Title: Leucine-rich repeat transmembrane neuronal protein 1 (Lrrtm1) in Mus musculus

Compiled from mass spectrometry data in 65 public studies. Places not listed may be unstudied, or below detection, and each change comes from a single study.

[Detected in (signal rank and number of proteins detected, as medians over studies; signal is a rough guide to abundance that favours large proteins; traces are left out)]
• thalamus | rank 2300 of 8800 (1 study)
• hippocampus | rank 2600 of 5300 (24 studies, middle half 2200 to 2800)
• hippocampal CA pyramidal cell layer | rank 2400 of 3800 (1 study)
• cerebral cortex | rank 3300 of 6800 (6 studies, 2700 to 4400)
• cortex | rank 3300 of 6700 (1 study)
• striatum | rank 3500 of 7200 (4 studies, 2600 to 4300)
• brain | rank 3400 of 6600 (19 studies, middle half 2900 to 4200)
• prefrontal cortex | rank 3400 of 6200 (3 studies, 2600 to 4000)
• hypothalamus | rank 3600 of 6600 (2 studies, 3300 to 3800)
• midbrain | rank 3200 of 5100 (1 study)
• hippocampal neurons | rank 3900 of 7300 (2 studies, 3700 to 4100)
• hippocampal graft (Homo sapiens with Mus musculus) | rank 4800 of 7600 (1 study)

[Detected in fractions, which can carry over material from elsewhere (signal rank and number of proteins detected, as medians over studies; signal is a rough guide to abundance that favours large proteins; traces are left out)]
• hippocampus, synaptosomes | rank 1400 of 6600 (2 studies, 1000 to 1800)

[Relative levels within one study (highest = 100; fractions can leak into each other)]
• brain 100, liver 25, kidney 22
• hippocampus 100, striatum 95, tectum 64, septum 54, down to olfactory bulb 30

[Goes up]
• brain of C57BL/6J mice | 4 weeks vs 1 week of age | 1.8-fold (n=9)

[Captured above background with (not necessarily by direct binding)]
• biotinylated proteins captured from hippocampal CA1 pyramidal neurons of mice | PSD95 intrabody-TurboID vs control TurboID, wild-type mice, 1 month | 5.8-fold (n=4)
• biotinylated proteins captured from hippocampal CA1 pyramidal neurons of mice | PSD95 intrabody-TurboID vs control TurboID, AppNL-G-F mice, 1 month | 5.8-fold (n=4)
• biotinylated proteins captured from hippocampal CA1 pyramidal neurons of mice | PSD95 intrabody-TurboID vs control TurboID, wild-type mice, 6 months | 5.6-fold (n=4)
• biotinylated proteins captured from hippocampal CA1 pyramidal neurons of mice | PSD95 intrabody-TurboID vs control TurboID, AppNL-G-F mice, 6 months | 6.3-fold (n=4); this study has 3 more such comparisons
• primary hippocampal neurons from wild-type neonatal mice cultured to DIV12, biotinylated by antibody-guided proximity labeling | anti-IgLON5 antibody-induced IgLON5 cluster proximity labeling vs control IgG labeling | 3.8-fold (n=4)
• immunoprecipitates from mouse olfactory bulb extract | anti-α1 IP vs anti-Gria2/3 control IP | quantified only in OB α1 IP (n=4)
• streptavidin pull-downs from somatosensory cortex of Tlx3-Cre mice (layer 5 IT neurons) | PSD-targeted TurboID vs no TurboID | 2.8-fold (n=2)
• streptavidin pull-downs from somatosensory cortex of Tlx3-Cre mice (layer 5 IT neurons) | PSD-targeted TurboID vs cytoplasmic TurboID | 3.4-fold (n=3)
• streptavidin pull-downs from somatosensory cortex of Sim1-Cre mice (layer 5 PT neurons) | PSD-targeted TurboID vs cytoplasmic TurboID | 2.3-fold (n=3)

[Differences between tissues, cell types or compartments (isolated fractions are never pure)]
• Mus musculus | cerebellum vs frontal cortex | 6.5-fold lower (n=8)
• Mus musculus | kidney vs brain | 4.7-fold lower (n=2)
• Mus musculus | liver vs brain | 4-fold lower (n=2)